# Oryctolagus cuniculus HSP90AB1 Heat shock protein HSP 90-beta [P30947]

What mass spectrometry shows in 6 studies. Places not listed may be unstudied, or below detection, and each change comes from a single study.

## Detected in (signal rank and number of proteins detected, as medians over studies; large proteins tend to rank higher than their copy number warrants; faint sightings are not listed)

* heart left ventricle  no. 79 of 4300 (1 study)
* liver  no. 240 of 800 (3 studies, 230 to 330)
* liver (Oryctolagus cuniculus with Rabbit haemorrhagic disease virus)  no. 330 of 1200 (1 study)
* seminal plasma  no. 220 of 460 (1 study)

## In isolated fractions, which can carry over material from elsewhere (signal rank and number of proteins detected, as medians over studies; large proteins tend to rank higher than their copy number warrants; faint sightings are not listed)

* brain, extracellular vesicles  no. 20 of 1600 (1 study)
* sperm, membranes  no. 46 of 680 (1 study)